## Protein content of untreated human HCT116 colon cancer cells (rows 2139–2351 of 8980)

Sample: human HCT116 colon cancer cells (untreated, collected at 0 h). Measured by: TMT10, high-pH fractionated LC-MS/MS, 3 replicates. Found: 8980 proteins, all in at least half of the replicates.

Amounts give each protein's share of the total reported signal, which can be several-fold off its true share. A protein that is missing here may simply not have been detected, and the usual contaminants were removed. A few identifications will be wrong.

| rank | symbol | name | amount (ppm) |
| --- | --- | --- | --- |
| 2139 | HSD17B10 | 3-hydroxyacyl-CoA dehydrogenase type-2 | 93 |
| 2140 | RELA | Transcription factor p65 | 93 |
| 2141 | TSPO | Translocator protein | 93 |
| 2142 | ORC5 | Origin recognition complex subunit 5 | 93 |
| 2143 | TJP2 | Tight junction protein 2 | 93 |
| 2144 | CCDC25 | Coiled-coil domain-containing protein 25 | 93 |
| 2145 | MORC3 | MORC family CW-type zinc finger protein 3 | 93 |
| 2146 | DNAJA3 | DnaJ homolog subfamily A member 3, mitochondrial | 93 |
| 2147 | AKAP13 | A-kinase anchor protein 13 | 93 |
| 2148 | RETSAT | All-trans-retinol 13,14-reductase | 93 |
| 2149 | PLPBP | Pyridoxal phosphate homeostasis protein | 93 |
| 2150 | WDR77 | Methylosome protein WDR77 | 93 |
| 2151 | DHX8 | ATP-dependent RNA helicase DHX8 | 93 |
| 2152 | PC | Pyruvate carboxylase, mitochondrial | 93 |
| 2153 | NDUFA4 | Cytochrome c oxidase subunit NDUFA4 | 92 |
| 2154 | RPS28 | Small ribosomal subunit protein eS28 | 92 |
| 2155 | F11R | Junctional adhesion molecule A | 92 |
| 2156 | BUD31 | Protein BUD31 homolog | 92 |
| 2157 | GNPDA1 | Glucosamine-6-phosphate deaminase 1 | 92 |
| 2158 | ZC3H11A | Zinc finger CCCH domain-containing protein 11A | 92 |
| 2159 | CMPK1 | UMP-CMP kinase | 92 |
| 2160 | TUBG1/TUBG2 | Tubulin gamma-1 chain | 92 |
| 2161 | ARL8A | ADP-ribosylation factor-like protein 8A | 92 |
| 2162 | PDCD10 | Programmed cell death protein 10 | 92 |
| 2163 | CPSF7 | Cleavage and polyadenylation specificity factor subunit 7 | 92 |
| 2164 | DCAF7 | DDB1- and CUL4-associated factor 7 | 92 |
| 2165 | SINHCAF | SIN3-HDAC complex-associated factor | 92 |
| 2166 | ECI1 | Enoyl-CoA delta isomerase 1, mitochondrial | 92 |
| 2167 | DDAH1 | N(G),N(G)-dimethylarginine dimethylaminohydrolase 1 | 92 |
| 2168 | EPS15 | Epidermal growth factor receptor substrate 15 | 92 |
| 2169 | MON2 | Protein MON2 homolog | 92 |
| 2170 | FASTKD2 | FAST kinase domain-containing protein 2, mitochondrial | 91 |
| 2171 | AHNAK2 | Protein AHNAK2 | 91 |
| 2172 | CRK | Adapter molecule crk | 91 |
| 2173 | ATG16L1 | Autophagy-related protein 16-1 | 91 |
| 2174 | EXOC5 | Exocyst complex component 5 | 91 |
| 2175 | TNC | Tenascin | 91 |
| 2176 | MCAT | Malonyl-CoA-acyl carrier protein transacylase, mitochondrial | 91 |
| 2177 | CHMP3 | Charged multivesicular body protein 3 | 91 |
| 2178 | MAPKAPK2 | MAP kinase-activated protein kinase 2 | 91 |
| 2179 | SEC62 | Translocation protein SEC62 | 91 |
| 2180 | KDM2A | Lysine-specific demethylase 2A | 91 |
| 2181 | P4HA1 | Prolyl 4-hydroxylase subunit alpha-1 | 91 |
| 2182 | LYPLA1 | Acyl-protein thioesterase 1 | 91 |
| 2183 | PPCS | Phosphopantothenate--cysteine ligase | 91 |
| 2184 | POLR3B | DNA-directed RNA polymerase III subunit RPC2 | 91 |
| 2185 | ERI1 | 3'-5' exoribonuclease 1 | 91 |
| 2186 | ZNG1A | Zinc-regulated GTPase metalloprotein activator 1A | 91 |
| 2187 | CDK2 | Cyclin-dependent kinase 2 | 91 |
| 2188 | DYNC1I2 | Cytoplasmic dynein 1 intermediate chain 2 | 91 |
| 2189 | NDUFS3 | NADH dehydrogenase [ubiquinone] iron-sulfur protein 3, mitochondrial | 90 |
| 2190 | ARMT1 | Damage-control phosphatase ARMT1 | 90 |
| 2191 | ARNT | Aryl hydrocarbon receptor nuclear translocator | 90 |
| 2192 | VPS25 | Vacuolar protein-sorting-associated protein 25 | 90 |
| 2193 | EIF6 | Eukaryotic translation initiation factor 6 | 90 |
| 2194 | AP3M1 | AP-3 complex subunit mu-1 | 90 |
| 2195 | MAIP1 | m-AAA protease-interacting protein 1, mitochondrial | 90 |
| 2196 | DOCK1 | Dedicator of cytokinesis 1 | 90 |
| 2197 | COPE | Coatomer subunit epsilon | 90 |
| 2198 | BRAT1 | Integrator complex assembly factor BRAT1 | 90 |
| 2199 | NOL7 | U3 small nucleolar RNA-associated protein NOL7 | 90 |
| 2200 | HERC4 | Probable E3 ubiquitin-protein ligase HERC4 | 90 |
| 2201 | GYS1 | Glycogen [starch] synthase, muscle | 90 |
| 2202 | ECI2 | Enoyl-CoA delta isomerase 2 | 90 |
| 2203 | PRPS1 | Ribose-phosphate pyrophosphokinase 1 | 90 |
| 2204 | NBAS | NBAS subunit of NRZ tethering complex | 90 |
| 2205 | CD55 | Complement decay-accelerating factor | 90 |
| 2206 | MRPL15 | Large ribosomal subunit protein uL15m | 90 |
| 2207 | JPT2 | Jupiter microtubule associated homolog 2 | 89 |
| 2208 | SUZ12 | Polycomb protein SUZ12 | 89 |
| 2209 | RAB5C | Ras-related protein Rab-5C | 89 |
| 2210 | IDH3G | Isocitrate dehydrogenase [NAD] subunit gamma, mitochondrial | 89 |
| 2211 | GCLM | Glutamate--cysteine ligase regulatory subunit | 89 |
| 2212 | ARPC5 | Actin-related protein 2/3 complex subunit 5 | 89 |
| 2213 | UBXN4 | UBX domain-containing protein 4 | 89 |
| 2214 | TRMT112 | Multifunctional methyltransferase subunit TRM112-like protein | 89 |
| 2215 | RBM3 | RNA-binding protein 3 | 89 |
| 2216 | THYN1 | Thymocyte nuclear protein 1 | 89 |
| 2217 | MTUS1 | Microtubule-associated tumor suppressor 1 | 89 |
| 2218 | MLEC | Malectin | 89 |
| 2219 | VCAN | Versican core protein | 89 |
| 2220 | THG1L | Probable tRNA(His) guanylyltransferase | 89 |
| 2221 | XPO4 | Exportin-4 | 89 |
| 2222 | AMPD2 | AMP deaminase 2 | 89 |
| 2223 | UCHL5 | Ubiquitin carboxyl-terminal hydrolase | 89 |
| 2224 | P3H1 | Prolyl 3-hydroxylase 1 | 89 |
| 2225 | PRIM2 | DNA primase large subunit | 89 |
| 2226 | ARL3 | ADP-ribosylation factor-like protein 3 | 89 |
| 2227 | LLGL2 | LLGL scribble cell polarity complex component 2 | 89 |
| 2228 | ANAPC5 | Anaphase-promoting complex subunit 5 | 89 |
| 2229 | PSMG1 | Proteasome assembly chaperone 1 | 89 |
| 2230 | MRPS35 | Small ribosomal subunit protein mS35 | 89 |
| 2231 | TBC1D15 | TBC1 domain family member 15 | 89 |
| 2232 | PI4K2A | Phosphatidylinositol 4-kinase type 2-alpha | 89 |
| 2233 | UTP11 | Probable U3 small nucleolar RNA-associated protein 11 | 89 |
| 2234 | PBDC1 | Protein PBDC1 | 88 |
| 2235 | CWC27 | Spliceosome-associated protein CWC27 homolog | 88 |
| 2236 | PM20D2 | Xaa-Arg dipeptidase | 88 |
| 2237 | LARS2 | Leucine--tRNA ligase, mitochondrial | 88 |
| 2238 | SPINT1 | Kunitz-type protease inhibitor 1 | 88 |
| 2239 | TYMS | Thymidylate synthase | 88 |
| 2240 | TPM1 | Tropomyosin alpha-1 chain | 88 |
| 2241 | PPP1R8 | Nuclear inhibitor of protein phosphatase 1 | 88 |
| 2242 | RPRD1B | Regulation of nuclear pre-mRNA domain-containing protein 1B | 88 |
| 2243 | ANKLE2 | Ankyrin repeat and LEM domain-containing protein 2 | 88 |
| 2244 | RPL38 | Large ribosomal subunit protein eL38 | 88 |
| 2245 | HMBS | Porphobilinogen deaminase | 88 |
| 2246 | EML2 | Echinoderm microtubule-associated protein-like 2 | 88 |
| 2247 | AK1 | Adenylate kinase isoenzyme 1 | 88 |
| 2248 | EXOC7 | Exocyst complex component 7 | 88 |
| 2249 | ALDH2 | Aldehyde dehydrogenase, mitochondrial | 88 |
| 2250 | NSA2 | Ribosome biogenesis protein NSA2 homolog | 87 |
| 2251 | MRM3 | rRNA methyltransferase 3, mitochondrial | 87 |
| 2252 | USP19 | Ubiquitin carboxyl-terminal hydrolase 19 | 87 |
| 2253 | SSR3 | Translocon-associated protein subunit gamma | 87 |
| 2254 | RBM27 | RNA-binding protein 27 | 87 |
| 2255 | PARVA | Alpha-parvin | 87 |
| 2256 | TRA2A | Transformer-2 protein homolog alpha | 87 |
| 2257 | SVIL | Supervillin | 87 |
| 2258 | SNX9 | Sorting nexin-9 | 87 |
| 2259 | HNRNPH2 | Heterogeneous nuclear ribonucleoprotein H2 | 87 |
| 2260 | CDC20 | Cell division cycle protein 20 homolog | 87 |
| 2261 | VPS28 | Vacuolar protein sorting-associated protein 28 homolog | 87 |
| 2262 | CHMP1B | Charged multivesicular body protein 1b | 87 |
| 2263 | UBE2S | Ubiquitin-conjugating enzyme E2 S | 87 |
| 2264 | WRNIP1 | ATPase WRNIP1 | 87 |
| 2265 | TEX10 | Testis-expressed protein 10 | 87 |
| 2266 | PPP2R5D | Serine/threonine-protein phosphatase 2A 56 kDa regulatory subunit delta isoform | 87 |
| 2267 | UBE2V2 | Ubiquitin-conjugating enzyme E2 variant 2 | 87 |
| 2268 | PEPD | Xaa-Pro dipeptidase | 87 |
| 2269 | ATP6V0D1 | V-type proton ATPase subunit d 1 | 87 |
| 2270 | MRPL19 | Large ribosomal subunit protein bL19m | 87 |
| 2271 | GRIPAP1 | GRIP1-associated protein 1 | 86 |
| 2272 | COIL | Coilin | 86 |
| 2273 | YY1 | Transcriptional repressor protein YY1 | 86 |
| 2274 | STRN3 | Striatin-3 | 86 |
| 2275 | OSBPL9 | Oxysterol-binding protein-related protein 9 | 86 |
| 2276 | ABCB10 | ATP-binding cassette sub-family B member 10, mitochondrial | 86 |
| 2277 | DOCK5 | Dedicator of cytokinesis protein 5 | 86 |
| 2278 | FAF1 | FAS-associated factor 1 | 86 |
| 2279 | MAP2K2 | Dual specificity mitogen-activated protein kinase kinase 2 | 86 |
| 2280 | CUX1 | Homeobox protein cut-like 1 | 86 |
| 2281 | NPC2 | NPC intracellular cholesterol transporter 2 | 86 |
| 2282 | HSDL2 | Hydroxysteroid dehydrogenase-like protein 2 | 86 |
| 2283 | SPAG5 | Sperm-associated antigen 5 | 86 |
| 2284 | OTUB1 | Ubiquitin thioesterase OTUB1 | 86 |
| 2285 | NEK9 | Serine/threonine-protein kinase Nek9 | 86 |
| 2286 | DRG2 | Developmentally-regulated GTP-binding protein 2 | 86 |
| 2287 | COG7 | Conserved oligomeric Golgi complex subunit 7 | 86 |
| 2288 | RPS26/RPS26P11 | Small ribosomal subunit protein eS26 | 85 |
| 2289 | MTIF2 | Translation initiation factor IF-2, mitochondrial | 85 |
| 2290 | ATAD3A | ATPase family AAA domain-containing protein 3A | 85 |
| 2291 | RBM42 | RNA-binding protein 42 | 85 |
| 2292 | PLOD1 | Procollagen-lysine,2-oxoglutarate 5-dioxygenase 1 | 85 |
| 2293 | PELP1 | Proline-, glutamic acid- and leucine-rich protein 1 | 85 |
| 2294 | MRPS6 | Small ribosomal subunit protein bS6m | 85 |
| 2295 | VPS53 | Vacuolar protein sorting-associated protein 53 homolog | 85 |
| 2296 | NELFB | Negative elongation factor B | 85 |
| 2297 | MTCL2 | Microtubule cross-linking factor 2 | 85 |
| 2298 | SKIC3 | Superkiller complex protein 3 | 85 |
| 2299 | LYN | Tyrosine-protein kinase Lyn | 85 |
| 2300 | PALM2AKAP2 | PALM2-AKAP2 fusion protein | 85 |
| 2301 | CMTR1 | Cap-specific mRNA (nucleoside-2'-O-)-methyltransferase 1 | 85 |
| 2302 | PSMD10 | 26S proteasome non-ATPase regulatory subunit 10 | 85 |
| 2303 | RPRD1A | Regulation of nuclear pre-mRNA domain-containing protein 1A | 85 |
| 2304 | EVPL | Envoplakin | 85 |
| 2305 | NCAPG2 | Condensin-2 complex subunit G2 | 85 |
| 2306 | PSMB3 | Proteasome subunit beta type-3 | 85 |
| 2307 | RTF2 | Replication termination factor 2 | 85 |
| 2308 | ACSF3 | Malonate--CoA ligase ACSF3, mitochondrial | 85 |
| 2309 | MAP3K7 | Mitogen-activated protein kinase kinase kinase 7 | 85 |
| 2310 | SLC39A7 | Zinc transporter SLC39A7 | 85 |
| 2311 | SARS2 | Serine--tRNA ligase, mitochondrial | 84 |
| 2312 | THOC1 | THO complex subunit 1 | 84 |
| 2313 | RIOK1 | Serine/threonine-protein kinase RIO1 | 84 |
| 2314 | GIPC1 | PDZ domain-containing protein GIPC1 | 84 |
| 2315 | SETDB1 | Histone-lysine N-methyltransferase SETDB1 | 84 |
| 2316 | FRG1 | Protein FRG1 | 84 |
| 2317 | HTATIP2 | Protein HTATIP2 | 84 |
| 2318 | YTHDC1 | YTH domain-containing protein 1 | 84 |
| 2319 | MTERF3 | Transcription termination factor 3, mitochondrial | 84 |
| 2320 | ATP2C1 | Calcium-transporting ATPase type 2C member 1 | 84 |
| 2321 | REPS1 | RalBP1-associated Eps domain-containing protein 1 | 84 |
| 2322 | ELP2 | Elongator complex protein 2 | 84 |
| 2323 | SMTN | Smoothelin | 84 |
| 2324 | PHLDA1 | Pleckstrin homology-like domain family A member 1 | 84 |
| 2325 | TMX1 | Thioredoxin-related transmembrane protein 1 | 84 |
| 2326 | PCLAF | PCNA-associated factor | 84 |
| 2327 | THBS1 | Thrombospondin-1 | 84 |
| 2328 | NT5C2 | Cytosolic purine 5'-nucleotidase | 83 |
| 2329 | UBE4B | Ubiquitin conjugation factor E4 B | 83 |
| 2330 | USP48 | Ubiquitin carboxyl-terminal hydrolase 48 | 83 |
| 2331 | DAZAP1 | DAZ-associated protein 1 | 83 |
| 2332 | CNPY2 | Canopy FGF signaling regulator 2 | 83 |
| 2333 | HPDL | 4-hydroxyphenylpyruvate dioxygenase-like protein | 83 |
| 2334 | OXA1L | Mitochondrial inner membrane protein OXA1L | 83 |
| 2335 | NUP35 | Nucleoporin NUP35 | 83 |
| 2336 | BMI1 | Polycomb complex protein BMI-1 | 83 |
| 2337 | ZMYM4 | Zinc finger MYM-type protein 4 | 83 |
| 2338 | DDX50 | ATP-dependent RNA helicase DDX50 | 83 |
| 2339 | KIAA1671 | Uncharacterized protein KIAA1671 | 83 |
| 2340 | AASDHPPT | L-aminoadipate-semialdehyde dehydrogenase-phosphopantetheinyl transferase | 83 |
| 2341 | EMC8 | ER membrane protein complex subunit 8 | 83 |
| 2342 | MYO1D | Unconventional myosin-Id | 83 |
| 2343 | AP2A2 | AP-2 complex subunit alpha-2 | 83 |
| 2344 | COPS5 | COP9 signalosome complex subunit 5 | 83 |
| 2345 | GTF3C5 | General transcription factor 3C polypeptide 5 | 83 |
| 2346 | DYNLL1 | Dynein light chain 1, cytoplasmic | 83 |
| 2347 | ISOC1 | Isochorismatase domain-containing protein 1 | 83 |
| 2348 | UBE2K | Ubiquitin-conjugating enzyme E2 K | 83 |
| 2349 | GPKOW | G-patch domain and KOW motifs-containing protein | 83 |
| 2350 | NAV1 | Neuron navigator 1 | 83 |
| 2351 | SMC6 | Structural maintenance of chromosomes protein 6 | 83 |